Title: Fasciclin-like arabinogalactan protein 9 (FLA9) in Arabidopsis thaliana

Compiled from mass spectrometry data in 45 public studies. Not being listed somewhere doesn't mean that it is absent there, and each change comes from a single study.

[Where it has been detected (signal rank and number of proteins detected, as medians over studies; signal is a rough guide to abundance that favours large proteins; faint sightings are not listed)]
* leaf epidermis	rank 770 of 3700 (1 study)
* leaf epidermis (Arabidopsis thaliana with Fusarium graminearum)	rank 800 of 3600 (1 study)
* root	rank 1000 of 5700 (6 studies, 440 to 2800)
* leaf	rank 720 of 2500 (7 studies, 350 to 1300)
* shoot	rank 1200 of 4400 (5 studies, 160 to 1400)
* seedling	rank 1200 of 4300 (15 studies, middle half 690 to 1400)
* whole plant	rank 1400 of 4500 (4 studies, 520 to 2000)
* seedling (Arabidopsis thaliana with Actinacidiphila cocklensis)	rank 1300 of 2400 (1 study)
* seedling (Arabidopsis thaliana with Actinacidiphila bryophytorum)	rank 1300 of 2400 (1 study)
* rosette	rank 1700 of 3100 (4 studies, 600 to 2100)

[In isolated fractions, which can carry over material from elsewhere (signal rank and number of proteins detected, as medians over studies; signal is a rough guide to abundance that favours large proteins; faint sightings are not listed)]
* root, plasma membrane	rank 70 of 4800 (1 study)
* leaf apoplast, apoplastic fluid (Arabidopsis thaliana with Albugo laibachii)	rank 88 of 2000 (1 study)
* leaf apoplast, apoplastic fluid	rank 110 of 1800 (1 study)
* hypocotyl, membranes	rank 99 of 910 (1 study)
* leaf apoplast, apoplastic fluid (Arabidopsis thaliana with Albugo candida)	rank 170 of 2000 (1 study)
* rosette, apoplast	rank 170 of 820 (1 study)
* seedling-fungus co-culture, culture medium (Arabidopsis thaliana with Trichoderma harzianum)	rank 150 of 560 (1 study)
* hypocotyl, cytosol	rank 440 of 2900 (1 study)

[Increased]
* 90 min twilight vs 0 min twilight in wild type [rosettes of Arabidopsis thaliana Col-0 plants grown in 12 h light/12 h dark]: 1.7x (n=4)
* 72 h vs 48 h after imbibition [seeds of Arabidopsis thaliana Col-0]: 6.2x (n=3)
* carbon starvation vs control with carbon [Arabidopsis thaliana Col-0 plants]: 2.7x (n=4)
* nitrogen starvation vs control with nitrogen [Arabidopsis thaliana Col-0 plants]: 1.7x (n=4)
* carbon starvation vs control with carbon, in atg5 knockout [Arabidopsis thaliana plants]: 1.6x (n=4)
* carbon starvation vs control with carbon, in atg7 knockout [Arabidopsis thaliana plants]: 2x (n=4)

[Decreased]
* amiNAA10 knockdown vs wild type [leaves of Arabidopsis thaliana]: 2x (n=3)
* pNHP2 line vs wild type [leaves of 28-day-old Arabidopsis thaliana plants]: 1.7x (n=3)
* 48 h white light vs 0 h (etiolated) [whole seedlings of Arabidopsis thaliana Col-0 grown 3 days in the dark]: 1.6x (n=3)
* 72 h white light vs 0 h (etiolated) [whole seedlings of Arabidopsis thaliana Col-0 grown 3 days in the dark]: 2x (n=3)
* 96 h white light vs 0 h (etiolated) [whole seedlings of Arabidopsis thaliana Col-0 grown 3 days in the dark]: 2.2x (n=3)